Saccharomyces cerevisiae RPL7B, Large ribosomal subunit protein uL30B [Q12213]

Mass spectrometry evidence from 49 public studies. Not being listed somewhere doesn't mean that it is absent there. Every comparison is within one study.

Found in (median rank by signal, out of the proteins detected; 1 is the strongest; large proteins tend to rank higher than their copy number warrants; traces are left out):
• cultured cells	#280 of 3200 (44 studies, middle half 96 to 990)
• yeast bread (Triticum aestivum with Saccharomyces cerevisiae)	#250 of 1400 (1 study)

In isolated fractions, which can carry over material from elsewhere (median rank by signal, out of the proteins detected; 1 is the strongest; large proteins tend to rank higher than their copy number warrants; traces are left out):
• cultured cells, 78,000 g pellet	#15 of 2800 (1 study)
• cultured cells, 24,000 g pellet	#23 of 3400 (1 study)
• cultured cells, 12,000 g pellet	#51 of 3600 (1 study)
• cultured cells, 6,000 g pellet	#64 of 4000 (1 study)
• cultured cells, cytosol	#54 of 2600 (1 study)
• cultured cells, insoluble fraction	#28 of 620 (1 study)
• cultured cells, 1,000 g pellet	#71 of 3900 (1 study)
• cultured cells, 3,000 g pellet	#80 of 3900 (1 study)
• cultured cells, heavy polysome fraction F5	#170 of 680 (1 study)
• cultured cells, polysome fraction F4	#200 of 810 (1 study)
• cultured cells, polysome fraction F3	#220 of 840 (1 study)
• cultured cells, polysome fraction F2 (disomes)	#250 of 920 (1 study)

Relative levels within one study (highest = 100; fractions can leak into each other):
• fractions of cultured cells: 100 kDa filter retentate 100, 30 kDa filter retentate 37, 50 kDa filter retentate 19
• fractions of cultured cells: 78,000 g pellet 100, 24,000 g pellet 37, cytosol 27, 12,000 g pellet 18, down to 6,000 g pellet 13

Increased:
• sucrose gradient fractions of formaldehyde-crosslinked cytoplasmic extracts from Saccharomyces cerevisiae BY4741 cells | 0.45 mM H2O2 (15 min) vs untreated, monosome fraction | 4.1x (n=4)
• sucrose gradient fractions of formaldehyde-crosslinked cytoplasmic extracts from Saccharomyces cerevisiae BY4741 cells | 10 mM 3-AT (15 min) vs untreated, monosome fraction | 6x (n=4)

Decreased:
• diploid SK1 budding yeast cells | 10 h vs 0 h in sporulation medium | 1.5x (n=3)
• Saccharomyces cerevisiae BY4741 rrp6 deletion cells vs Saccharomyces cerevisiae BY4741 wild-type cells | rrp6 deletion vs wild type, both naive | 1.6x (n=4)
• whole-cell homogenate of Saccharomyces cerevisiae (strain SSY122) cells grown in SCD medium | 8 mM DTT (2 h) vs untreated | 2.5x (n=3)
• mitochondria isolated from Saccharomyces cerevisiae YPH499 cells | 37 °C vs 23 °C in wild type | 1.6x (n=4)

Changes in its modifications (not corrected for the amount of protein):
• T8 phosphorylation (Q12213): W303 Saccharomyces cerevisiae cells synchronized in G1 with alpha factor and released | nocodazole mitotic arrest (90 min) vs early S-phase (30 min) after release from G1 | 1.3x lower (n=3)